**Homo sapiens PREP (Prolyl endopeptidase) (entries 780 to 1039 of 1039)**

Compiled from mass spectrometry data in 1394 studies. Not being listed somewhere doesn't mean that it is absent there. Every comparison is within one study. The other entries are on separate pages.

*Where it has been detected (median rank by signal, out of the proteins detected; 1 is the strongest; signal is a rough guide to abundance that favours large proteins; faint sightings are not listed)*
  carotid atherosclerotic plaque	rank 2100 of 4400 (1 study)
  low-grade serous ovarian carcinoma cell lines	rank 2400 of 5500 (1 study)
  meningioma	rank 1500 of 2100 (1 study)
  ECRF24 cells	rank 1900 of 3300 (1 study)
  ReN-derived astrocytes	rank 1600 of 2300 (1 study)
  pelvis bone marrow	rank 2400 of 5500 (1 study)
  A375R cells	rank 2600 of 5600 (1 study)
  kidney tubules	rank 2400 of 5000 (1 study)
  HSMM-C3 cells	rank 2200 of 4100 (1 study)
  placental villi (Homo sapiens with Zika virus)	rank 2000 of 3200 (1 study)
  vertebra bone marrow	rank 2600 of 5400 (1 study)
  proximal tubular epithelial cells	rank 2800 of 6400 (1 study)
  naive pluripotent stem cells	rank 2300 of 4300 (1 study)
  middle temporal gyrus	rank 2000 of 3200 (1 study)
  ACHN cells	rank 2100 of 3400 (1 study)
  sensorimotor cortex	rank 2100 of 3200 (1 study)
  hepatic stellate cells	rank 3000 of 6400 (1 study)
  AC16 cells (Homo sapiens with Severe acute respiratory syndrome coronavirus 2)	rank 2500 of 4400 (1 study)
  placental villi	rank 2100 of 3200 (1 study)
  Burkitt lymphoma tumor	rank 2600 of 4900 (1 study)
  CuFi-5 cells	rank 2300 of 3700 (1 study)
  RPTEC/TERT1 cells	rank 2200 of 3300 (2 studies, 1700 to 2700)
  HFF cells infected with parasites (Toxoplasma gondii with Homo sapiens)	rank 2500 of 4000 (1 study)
  occipital artery	rank 2500 of 4200 (1 study)
  Flp-In T-REx 293 cells	rank 3600 of 8300 (1 study)
  bile duct	rank 3000 of 4600 (1 study)
  CaOV3 cells	rank 3200 of 5000 (1 study)
  induced hepatocytes	rank 3600 of 5900 (1 study)
  OV231 cells	rank 4200 of 7200 (1 study)
  N/TERT-1 keratinocytes	rank 4100 of 6900 (1 study)
  blastocyst	rank 3900 of 5800 (1 study)
  PEO1 cells	rank 4100 of 6300 (1 study)

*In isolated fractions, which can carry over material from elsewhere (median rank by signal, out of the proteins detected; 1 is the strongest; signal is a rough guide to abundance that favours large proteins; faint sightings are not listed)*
  Man-13 embryonic stem cells, culture medium	rank 45 of 2300 (1 study)
  hippocampus, RIPA buffer extract	rank 64 of 4200 (1 study)
  THP-1 macrophages, culture medium	rank 70 of 1200 (1 study)
  retina, RIPA buffer extract	rank 140 of 4600 (1 study)
  retina, lysis buffer extract	rank 140 of 4400 (1 study)
  PANC-1 cells, culture medium	rank 120 of 2800 (1 study)
  hippocampus, lysis buffer extract	rank 150 of 4300 (1 study)
  fibroblasts, cytosol	rank 200 of 6100 (1 study)
  fibroblasts, cytosol (Homo sapiens with Murine respirovirus)	rank 210 of 5900 (1 study)
  brain microvascular endothelial cells, culture medium	rank 140 of 1700 (1 study)
  Huh7 cells, cytoplasm	rank 280 of 5700 (1 study)
  DiFi cells, supermeres	rank 120 of 1100 (2 studies, 100 to 150)
  HBEC34-KT cells, culture medium	rank 310 of 5000 (1 study)
  MIA PaCa-2 cells, culture medium	rank 230 of 2600 (1 study)
  iPSC-derived cortical neurons, insoluble fraction	rank 260 of 3200 (1 study)
  bronchoalveolar lavage fluid, depleted of abundant proteins	rank 190 of 1700 (1 study)
  DiFi cells, extracellular nanoparticles	rank 170 of 1300 (1 study)
  HPDE cells, culture medium	rank 200 of 2000 (1 study)
  MDA-MB-231 cells, culture medium	rank 270 of 2800 (2 studies, 180 to 360)
  SUIT-2 cells, culture medium	rank 230 of 1900 (1 study)
  KM12L4a cells, culture medium	rank 290 of 2700 (1 study)
  iPSC-derived astrocytes, extracellular vesicles	rank 340 of 3600 (1 study)
  MEG-01 cells, secretome	rank 280 of 2300 (1 study)
  spinal cord, synaptoneurosomes	rank 450 of 5500 (1 study)
  HEK293F cells, cytoplasm	rank 490 of 5700 (1 study)
  Jurkat cells, extracellular vesicles	rank 440 of 4600 (1 study)
  HPDE H6c7 cells, culture medium	rank 150 of 510 (1 study)
  nasal epithelial cells, mucus	rank 410 of 4000 (1 study)
  HNSCC cell lines, culture medium	rank 360 of 3000 (1 study)
  HEK293 cells, cytosol	rank 310 of 2200 (2 studies, 250 to 370)
  MDA-MB-468 cells, culture medium	rank 340 of 2400 (1 study)
  3D bone model, culture medium	rank 330 of 2300 (1 study)
  bronchial epithelial cells, mucus	rank 460 of 4000 (1 study)
  pancreatic stellate cells, culture medium	rank 340 of 2100 (1 study)
  angular gyrus, Sarkosyl-soluble fraction	rank 470 of 4000 (1 study)
  HCT116 cells, cytoplasm	rank 410 of 3000 (2 studies, 140 to 670)
  cerebral cortex, synaptoneurosomes	rank 560 of 5400 (1 study)
  MDA-MB-231 cells, sheddome supernatant	rank 350 of 2100 (1 study)
  Expi293F cells, extracellular vesicles	rank 420 of 2900 (1 study)
  MOLM-14 cells, extracellular vesicles	rank 420 of 2800 (1 study)
  pancreatic ductal adenocarcinoma cells, secretome	rank 440 of 3100 (1 study)
  glioblastoma cells, culture medium	rank 390 of 2300 (2 studies, 170 to 600)
  angular gyrus, sarkosyl-insoluble fraction	rank 700 of 7500 (1 study)
  LS1034 cells, culture medium	rank 620 of 5700 (1 study)
  glioblastoma cells, mitochondria-associated membranes	rank 730 of 7500 (1 study)
  lung cancer cell lines, culture medium	rank 540 of 4100 (1 study)
  BxPC-3 cells, extracellular vesicles	rank 530 of 3600 (2 studies, 71 to 980)
  frontal cortex, aggregate-depleted supernatant	rank 350 of 1500 (1 study)
  Brodmann area 39 cortex, sarkosyl-insoluble fraction	rank 320 of 1200 (1 study)
  retina, extracellular vesicles	rank 330 of 1300 (1 study)
  C-33 A cells, cytoplasm	rank 450 of 2300 (1 study)
  pancreatic cancer cell lines, culture medium	rank 610 of 4100 (1 study)
  iPSC-derived astrocytes, extracellular vesicles (Homo sapiens with JC polyomavirus)	rank 580 of 3600 (1 study)
  RKO cells, culture medium	rank 450 of 2200 (1 study)
  MIA PaCa-2 cells, soluble fraction	rank 430 of 2000 (1 study)
  iPSC-derived astrocytes, culture medium	rank 550 of 3100 (1 study)
  HCT116 cells, culture medium	rank 500 of 2400 (2 studies, 490 to 500)
  colorectal cancer cell lines, culture medium	rank 650 of 4100 (1 study)
  K562 cells, NP-40-soluble fraction	rank 750 of 5400 (1 study)
  keratinocytes, culture medium	rank 420 of 1600 (1 study)
  cancer-associated fibroblasts, culture medium	rank 670 of 4100 (1 study)
  myotubes, culture medium	rank 550 of 2500 (1 study)
  white matter, extracellular vesicles	rank 660 of 3500 (1 study)
  COLO 205 cells, culture medium	rank 540 of 2200 (1 study)
  fibroblasts, culture medium	rank 480 of 1700 (1 study)
  metastatic melanoma tissue, extracellular vesicles	rank 920 of 6000 (1 study)
  U937 cells, culture medium	rank 550 of 2100 (1 study)
  LNCaP cells, extracellular vesicles	rank 750 of 3800 (1 study)
  HEK293 cells, culture medium	rank 620 of 2500 (1 study)
  HUVEC, culture medium	rank 720 of 3100 (1 study)
  apoptotic bodies, extracellular vesicles	rank 620 of 2200 (1 study)
  MCF-7 cells, extracellular vesicles	rank 640 of 2300 (2 studies, 570 to 700)
  MDA-MB-231 cells, cytosol	rank 900 of 4200 (1 study)
  A549 cells, late endosomes (Homo sapiens with Influenza A virus)	rank 1200 of 7200 (1 study)
  colorectal cancer organoids, culture medium	rank 860 of 3700 (1 study)
  PC-3 cells, extracellular vesicles	rank 850 of 3600 (1 study)
  engineered vascular tissue, ECM-enriched extract (guanidine)	rank 1300 of 7800 (1 study)
  plasma cells, cell surface	rank 860 of 3500 (1 study)
  PANC-1 cells, extracellular vesicles	rank 730 of 2500 (1 study)
  engineered vascular tissue, soluble extract	rank 1300 of 8100 (1 study)
  virions (Human betaherpesvirus 5 with Homo sapiens)	rank 780 of 2800 (1 study)
  IMR-90 cells, soluble fraction	rank 1300 of 7100 (1 study)
  HEK293F cells, cytosol	rank 840 of 2900 (1 study)
  LAPC-4 cells, extracellular vesicles	rank 1200 of 5600 (1 study)
  HEK293 cells, soluble fraction	rank 1100 of 4300 (1 study)
  NGP cells, plasma membrane	rank 1300 of 5500 (1 study)
  naive pluripotent stem cells, chromatin	rank 1500 of 5600 (1 study)
  SW480 cells, culture medium	rank 1500 of 5100 (1 study)

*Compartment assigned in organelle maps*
  cytosol	U2OS cells, Flp-In 293 cells, HFFF2 cells, HEK293 cells, SGBS adipocytes, SGBS preadipocytes, THP-1 cells, iNeurons, iPSC-CMs, CFBE41o- cells, A549 cells

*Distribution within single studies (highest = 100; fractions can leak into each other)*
  BT-20 cells 100, HCC38 cells 62, HCC1419 cells 61, HCC1143 cells 60, down to CAL-51 cells 45
  OCI-AML2 cells 100, MOLM-13 cells 86, EOL-1 cells 78, THP-1 cells 70, down to SD-1 cells 24
  RPMI-7951 cells 100, A375 cells 89, G-361 cells 65, SK-MEL-3 cells 65, down to SK-MEL-1 cells 37
  ALL-SIL cells 100, DND-41 cells 95, TALL-104 cells 95, P12-ICHIKAWA cells 83, down to MN-60 cells 32
  COR-L24 cells 100, TT cells 47, KYSE-270 cells 23, SU.86.86 cells 19
  HCT116 cells 100, HEK293T cells 62, RPE1 cells 57, U2OS cells 54
  Hep3B cells 100, Huh7 cells 65, SNU-387 cells 53, HepG2 cells 48, down to PH5CH hepatocytes 16
  NCI-H2030 cells 100, SK-MEL-2 cells 92, Jurkat cells 89, MCF7 cells 77, down to LPS141 cells 46
  MIA PaCa-2 cells 100, PANC-1 cells 91, AsPC-1 cells 73, HPAC cells 71, down to SW1990 cells 48
  Hep3B cells 100, Huh7 cells 65, SNU-387 cells 52, HepG2 cells 48, down to PH5CM-LTb1 cells 8
  PANC-1 and stellate cell co-culture 100, PANC-1 cells 81
  KURAMOCHI cells 100, A2780 cells 78, OVSAHO cells 50, IGROV1 cells 47, down to CaOV3 cells 14
  fractions of neural stem cells: cytosol 100, whole 82, nucleus 30
  MCF10A cells 100, BT-549 cells 85, MDA-MB-231 cells 48
  fractions of HEK293T cells: SEC61b-positive ER membrane vesicles 100, whole 51, microsomes 45

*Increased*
  doxycycline-induced EWSR1-FLI1 knockdown vs untreated — human A673 Ewing sarcoma cells with doxycycline-inducible EWSR1-FLI1 shRNA — 1.7x (n=3)
  SARS-CoV-2 infection (24 h) vs mock — human Calu-3 cells — 1.8x (n=3)
  cortical organoids (IDMA medium) vs undifferentiated iPSCs — 10-week cortical organoids differentiated from human induced pluripotent stem cells vs human induced pluripotent stem cells (UCLiOO017-A-1 line) — 1.7x (n=3)
  cortical organoids (BrainPhys medium) vs undifferentiated iPSCs — 10-week cortical organoids differentiated from human induced pluripotent stem cells vs human induced pluripotent stem cells (UCLiOO017-A-1 line) — 1.9x (n=3)
  doxycycline-induced EWSR1-FLI1 knockdown vs untreated — human EW-1 Ewing sarcoma cells with doxycycline-inducible EWSR1-FLI1 shRNA — 1.5x (n=3)
  doxycycline-induced EWSR1-FLI1 knockdown vs untreated — human EW-7 Ewing sarcoma cells with doxycycline-inducible EWSR1-FLI1 shRNA — 1.7x (n=3)
  5 µM FRB44 vs untreated — patient-derived GNS166 glioma stem cells cultured as adherent neural stem cell cultures — 1.7x (n=4)
  MG132 vs DMSO in cysteine-free medium — human HEK293T cells — 1.8x (n=4)
  PHD2 and GSTP1 double knockout vs control — human HT29 colorectal cancer cells — 1.6x (n=3)
  SARS-CoV infection (48 h) vs mock — human Huh7 hepatoma cells — 1.3x (n=3)
  dengue virus 2 infection vs mock, in empty-vector control cells — human Huh7.5 hepatoma cells transduced with lentivirus — 1.8x (n=5)
  day 1 vs day 0 of neuronal differentiation — H9 human embryonic stem cells differentiating into induced neurons by NGN2 induction — 1.6x (n=2)
  day 2 vs day 0 of neuronal differentiation — H9 human embryonic stem cells differentiating into induced neurons by NGN2 induction — 2.2x (n=2)
  day 4 vs day 0 of neuronal differentiation — H9 human embryonic stem cells differentiating into induced neurons by NGN2 induction — 1.8x (n=2)
  day 6 vs day 0 of neuronal differentiation — H9 human embryonic stem cells differentiating into induced neurons by NGN2 induction — 1.6x (n=2); this study has 3 more such comparisons
  9 days of differentiation vs undifferentiated iPSCs — human iPSC-derived NGN2-induced glial-free excitatory neurons (igNeurons) differentiated from iPSCs — 2.1x (n=3)
  day 40 neurons vs undifferentiated iPSCs — human iPSC-derived NGN2-induced glial-free excitatory neurons (igNeurons) differentiated from iPSCs — 1.6x (n=3)
  day 7 of neuronal induction vs undifferentiated iPSCs — human iPSC-derived cells carrying doxycycline-inducible NGN2, cultured feeder-free — 2.5x (n=3)
  day 14 of neuronal induction vs undifferentiated iPSCs — human iPSC-derived cells carrying doxycycline-inducible NGN2, cultured feeder-free — 1.7x (n=3)
  day 60 vs day 5 of maturation, wild type — human iPSC-derived cardiomyocytes — 2.9x (n=3)
  day 60 vs day 5 of maturation, cTnC D65A mutant — human iPSC-derived cardiomyocytes — 2.1x (n=3)
  day 17 of differentiation vs day 0 — human induced pluripotent stem cells differentiated into keratinocytes in culture — 1.6x (n=5)
  day 3 of neuronal differentiation vs undifferentiated iPSCs — human KOLF2.1J iPSCs differentiated into neurons in culture — 2x (n=5)
  day 7 of neuronal differentiation vs undifferentiated iPSCs — human KOLF2.1J iPSCs differentiated into neurons in culture — 2.1x (n=5)
  day 10 of neuronal differentiation vs undifferentiated iPSCs — human KOLF2.1J iPSCs differentiated into neurons in culture — 2.1x (n=5)
  day 14 of neuronal differentiation vs undifferentiated iPSCs — human KOLF2.1J iPSCs differentiated into neurons in culture — 2.1x (n=5); this study has 2 more such comparisons
  day 1 vs day 0 of doxycycline-induced NGN3 differentiation — human NGN3-inducible iPSC-derived neurons (NGN3m line) differentiated in culture — 2.3x (n=3)
  day 3 vs day 0 of doxycycline-induced NGN3 differentiation — human NGN3-inducible iPSC-derived neurons (NGN3m line) differentiated in culture — 3.6x (n=3)
  day 5 vs day 0 of doxycycline-induced NGN3 differentiation — human NGN3-inducible iPSC-derived neurons (NGN3m line) differentiated in culture — 4.1x (n=3)
  chronic BRAF-inhibitor resistant vs parental, both DMSO-treated — human K029A melanoma cells — 1.3x (n=3)
  ATP6V1E1 knockdown vs non-targeting control — lysosomes isolated by Lyso-IP from human K562 CRISPRi cells (total lysosomal extract) — 1.5x (n=3)
  day 34 vs day 22 of differentiation — kidney organoids differentiated from human induced pluripotent stem cells — 1.7x (n=3)
  differentiation day 3 (72 h) vs proliferating myoblasts (day -1) — immortalized human KM155C25 skeletal muscle satellite cells — 1.3x (n=3)
  differentiation day 4 (96 h) vs proliferating myoblasts (day -1) — immortalized human KM155C25 skeletal muscle satellite cells — 1.4x (n=3)
  day 15 of differentiation vs day 0, wild type — human LUHMES cells differentiated towards neurons in culture — 2.1x (n=3)
  large cell neuroendocrine carcinoma vs adenocarcinoma — early-stage non-small cell lung cancer tumours — 1.3x (n=10)
  squamous cell carcinoma vs adenocarcinoma — primary non-small cell lung tumours from patients — 2.5x (n=24)
  palbociclib (7 days) vs DMSO, in serum-containing medium — human MDA-MB-231 breast cancer cells — 1.4x (n=2)
  palbociclib (7 days) vs DMSO, serum-free medium for the last 24 h — human MDA-MB-231 breast cancer cells — 1.4x (n=3)
  doxycycline-induced EWSR1-FLI1 knockdown vs untreated — human MHH-ES-1 Ewing sarcoma cells with doxycycline-inducible EWSR1-FLI1 shRNA — 3.3x (n=3)
  RMC-7977 (168 h) vs DMSO — human PANC-1 pancreatic cancer cells — 1.8x (n=3)
  day 59 duct-like organoids vs day 13 pancreatic progenitors — pancreatic cells differentiated in vitro from human embryonic stem cell line HUES8 — 1.4x (n=3)
  signet ring carcinoma cells vs non-cancerous epithelial cells — laser-microdissected cells from formalin-fixed prostate tissue of a patient with signet ring cell carcinoma — 2.5x (n=3)
  doxycycline-induced EWSR1-FLI1 knockdown vs untreated — human RD-ES Ewing sarcoma cells with doxycycline-inducible EWSR1-FLI1 shRNA — 1.6x (n=3)
  day 90 vs day 60 — intact dorsal forebrain-enriched telencephalic organoids grown from human H9 embryonic stem cells — 1.3x (n=3)
  TA shRNA knockdown vs wild type (10 days) — human WaGa Merkel cell carcinoma cells — 1.9x (n=3)

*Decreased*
  22Rv1 prostate cancer cells vs benign RWPE-1 cells, both in MEM — human 22Rv1 prostate cancer cells vs human RWPE-1 benign prostate epithelial cells — 1.8x (n=3)
  about 31-33 weeks vs about 26 weeks of gestation — albumin-depleted amniotic fluid from pregnant women — 1.3x (n=7)
  term vs second trimester gestation — extracellular vesicles isolated from human amniotic fluid — 2.3x (n=6)
  Alzheimer's disease vs age-matched controls — angular gyrus of human brain, sarkosyl-insoluble fraction — 1.7x (n=44)
  EBV infection (28 days) vs uninfected — primary B cells isolated from human peripheral blood and cultured — 1.4x (n=3)
  30 days of differentiation vs undifferentiated stem cells — human neocortex-derived neuroepithelial stem cell cultures — 2.7x (n=3)
  60 days of differentiation vs undifferentiated stem cells — human neocortex-derived neuroepithelial stem cell cultures — 3.8x (n=3)
  90 days of differentiation vs undifferentiated stem cells — human neocortex-derived neuroepithelial stem cell cultures — 3.1x (n=3)
  120 days of differentiation vs undifferentiated stem cells — human neocortex-derived neuroepithelial stem cell cultures — 4.6x (n=2)
  cerebral amyloid angiopathy vs non-demented controls (Braak 0-3) — frontal cortex tissue homogenates from human donors — 2x (n=5)
  MG132 (from 2 h after infection) vs no MG132, in vaccinia virus infection at 12 h — human HFFF-TERT fibroblasts — 1.4x (n=3)
  narciclasine (24 h) vs DMSO — human HMC3 microglial cells — 1.7x (n=3)
  PHLDA1 silencing vs control shRNA — human IMR-32 neuroblastoma cells stably transduced with shRNA lentivirus — 2.3x (n=5)
  induced hepatocytes vs iPSCs, both control — induced hepatocytes differentiated from human iPSCs in culture vs human induced pluripotent stem cells — 2.1x (n=5)
  JC polyomavirus infection (day 14) vs mock infection — small extracellular vesicles from the supernatant of human iPSC-derived astrocytes — 1.7x (n=4)
  JC polyomavirus infection (day 21) vs mock infection — small extracellular vesicles from the supernatant of human iPSC-derived astrocytes — 1.7x (n=4)
  day 4 of differentiation vs day 0 iPSCs — human Ff-I01 iPSCs differentiated into hepatocyte-like cells in 2D culture — 1.3x (n=2)
  day 7 of differentiation vs day 0 iPSCs — human Ff-I01 iPSCs differentiated into hepatocyte-like cells in 2D culture — 3.1x (n=3)
  day 9 of differentiation vs day 0 iPSCs — human Ff-I01 iPSCs differentiated into hepatocyte-like cells in 2D culture — 2.8x (n=3)
  day 11 of differentiation vs day 0 iPSCs — human Ff-I01 iPSCs differentiated into hepatocyte-like cells in 2D culture — 3x (n=3); this study has 3 more such comparisons
  lymphocyte-rich hepatocellular carcinoma vs adjacent normal tissue — formalin-fixed paraffin-embedded liver tissue from patients with hepatocellular carcinoma — 1.5x (n=13)
  HOTAIRM1 shRNA knockdown vs non-target shRNA — human LN-229 glioblastoma cells stably expressing shRNA — 1.6x (n=4)
  LNCaP prostate cancer cells vs benign RWPE-1 cells, both in MEM — human LNCaP prostate cancer cells vs human RWPE-1 benign prostate epithelial cells — 1.6x (n=3)
  lung adenocarcinoma vs squamous cell carcinoma — formalin-fixed paraffin-embedded non-small cell lung cancer tissue — 1.5x (n=14)
  MDA-MB-231 triple-negative breast cancer cells vs non-tumorigenic MCF-10A cells — human MDA-MB-231 breast cancer cells vs human MCF-10A breast epithelial cells — 2.1x (n=9)
  CPYPP (10 µM, 24 h) vs untreated — human MDA-MB-435 cells — 2.1x (n=2)
  formalin-fixed paraffin-embedded vs fresh frozen preservation — WHO grade I meningioma tumour tissue from patients — 1.7x (n=8)
  wild-type COX4I1 cDNA vs empty vector — mitochondria isolated from COX4I1-knockout human MOLM-13 leukemia cells — 1.4x (n=3)
  5 uM brequinar (24 h) vs DMSO — human PaTu-8902 pancreatic cancer cells — 1.3x (n=3)
  500 nM brequinar (7 days) vs DMSO — human PaTu-8902 pancreatic cancer cells — 1.5x (n=3)
  PC3 prostate cancer cells vs benign RWPE-1 cells, both in MEM — human PC3 prostate cancer cells vs human RWPE-1 benign prostate epithelial cells — 1.7x (n=3)
  day 18 vs day 0 of neuronal induction, 3D culture — human ReNcell neural stem cells differentiated into neurons — 1.3x (n=2)
  retinoic acid in 10% FBS for 6 days vs undifferentiated — human SH-SY5Y neuroblastoma cells — 1.6x (n=3)
  retinoic acid in 3% FBS for 6 days vs undifferentiated — human SH-SY5Y neuroblastoma cells — 1.5x (n=3)
  oxaliplatin vs untreated, both with OGT knockdown — human SW620 colorectal cancer cells — 6x (n=3)
  squamous cell carcinoma vs basal cell carcinoma — tumour interstitial fluid from human skin tumour biopsies — 4.9x (n=7)
  temozolomide for 6 days vs untreated — human U251 glioblastoma cells under continuous temozolomide treatment — 1.9x (n=5)
  TBXT-inhibiting DARPin D4 vs control DARPin E3_5, both with non-targeting sgRNA — human UM-Chor1 chordoma cells expressing Cas9 — 1.7x (n=3)

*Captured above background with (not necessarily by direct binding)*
  HA-SARS-CoV-2 ORF3 pull-down vs control pull-down — anti-HA pull-downs from human A549 cells expressing HA-tagged viral proteins — 2.7x (n=4)
  nanoparticle set B enrichment vs no nanoparticles — human cerebrospinal fluid peptides in the flow-through of mixed-mode anion exchange glycopeptide enrichment — 11x (n=2)
  RHBDL4 Dap trap vs catalytically dead Ala RHBDL4 — RHBDL4 substrate-trap pull-downs from human cells — quantified only in Dap trap (n=3)
  RAF1-TurboID vs GFP-TurboID, both amino acid starved for 30 min — streptavidin pull-downs of biotinylated proteins from human cells with doxycycline-inducible TurboID fusions — quantified only in RAF1 AA starved (n=3)
  RAF1 catalytic domain-TurboID vs GFP-TurboID, both amino acid starved for 30 min — streptavidin pull-downs of biotinylated proteins from human cells with doxycycline-inducible TurboID fusions — quantified only in CAT AA starved (n=3)
  10 µM P2:9 probe vs DMSO without probe — streptavidin pull-downs of probe-labeled proteins from HEK293 cell lysate — 32x (n=4, technical repeats)
  hydroxylamine-treated (S-palmitoylated protein enrichment) vs no hydroxylamine control — acyl-biotin exchange streptavidin pull-downs from human HEK293 cells — 4.6x (n=4)
  probe-labelled vs no-probe control, in normal tumor-adjacent tissue — normal tumor-adjacent lung tissue of non-small cell lung cancer patients — quantified only in NTA probe (n=10)
  probe-labelled vs no-probe control, in tumor tissue — lung tumor tissue of non-small cell lung cancer patients — quantified only in Tumor probe (n=10)
  endocytosed biotinylated capture vs control capture, hypoxia — streptavidin pull-downs from patient-derived glioblastoma culture U3017MG — 4.7x (n=3)

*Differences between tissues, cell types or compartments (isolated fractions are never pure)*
  late vs early endosomes, infected without amphotericin B — Homo sapiens A549 cells — 3.2x higher (n=3)
  nucleus vs cytosol, resting cells — Homo sapiens CD4+ T cells — 4.3x lower (n=3)
  membrane/organelle fraction vs cytosol, resting cells — Homo sapiens CD4+ T cells — 3.8x lower (n=3)
  cortical plate vs ventricular zone — microdissected layers of human developing neocortex — 3.6x higher (n=4, technical repeats)
  nucleus vs cytoplasm in mock-infected cells — Homo sapiens cultured cells — 17x lower (n=4)
  exomeres vs extracellular vesicle pellet, 2D culture — conditioned medium of human DiFi colorectal cancer cells — 3.2x higher (n=3)
  supermeres vs extracellular vesicle pellet, 2D culture — conditioned medium of human DiFi colorectal cancer cells — 3.8x higher (n=3)
  epithelium overlying fibroblastic foci vs IPF alveoli — laser-capture microdissected formalin-fixed lung tissue from humans — 1.6x higher (n=11)
  FOXJ1-positive vs FOXJ1-negative epithelium — laser-microdissected epithelial cells from human fallopian tube lesions and high-grade serous carcinoma — 1.7x lower (n=25)
  fibroblastic foci vs IPF alveoli — laser-capture microdissected formalin-fixed lung tissue from humans — 1.8x lower (n=12)
  nuclear vs cytoplasmic fraction, mock-infected — Homo sapiens foreskin fibroblasts — 1.6x lower (n=3)
  HCT116 vs HCT15 cells, both with BSA vehicle — Homo sapiens — 2.1x higher (n=6)
  nuclear fraction vs cytoplasmic fraction — Homo sapiens HEK293F cells — 15x lower (n=4)
  microsomes vs cell lysate — human HEK293T cells expressing cleavable epitope-tagged REEP5 — 1.3x lower (n=3)
  HepG2 cells vs PH5CH hepatocytes — Homo sapiens — 3x higher (n=3)
  HLE cells vs PH5CH hepatocytes — Homo sapiens — 2x higher (n=3)
  neurites vs somata, wild-type ZNF804A — Homo sapiens iPSC-derived cortical neurons — 1.9x higher (n=5)
  KURAMOCHI vs OVSAHO cells — Homo sapiens — 2x higher (n=6)
  KURAMOCHI vs NIHOVCAR3 cells — Homo sapiens — 2.2x higher (n=6)
  KURAMOCHI vs CAOV3 cells — Homo sapiens — 7.1x higher (n=6)
  nucleus vs whole cell input — human neural stem cells — 2.3x lower (n=4)
  nucleus vs cytosol — human neural stem cells — 3x lower (n=4)
  hSYN1::dTomato+ neurons vs SOX2::EGFP+ progenitors at day 40 — Homo sapiens — 1.6x higher (n=3)
  hSYN1::dTomato+ neurons vs SOX2::EGFP+ progenitors at day 60 — Homo sapiens — 1.9x higher (n=3)
  hSYN1::dTomato+ neurons vs SOX2::EGFP+ progenitors at day 90 — Homo sapiens — 1.5x higher (n=3)
  hSYN1::dTomato+ neurons vs SOX2::EGFP+ progenitors at day 120 — Homo sapiens — 1.6x higher (n=3)
  islets vs exocrine tissue, non-pregnant — Homo sapiens — 1.6x lower (n=6)
  large extracellular vesicles vs cell lysate — human SW620 colorectal cancer cells — 1.7x higher (n=3)
  small membrane-bound remnants vs cell lysate — human SW620 colorectal cancer cells — 1.7x higher (n=3)

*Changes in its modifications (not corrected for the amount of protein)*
  K81 acetylation (P48147): HDAC3 knockout with catalytically inactive HDAC3 vs wild type — human HAP1 cells — 1.4x lower (n=3)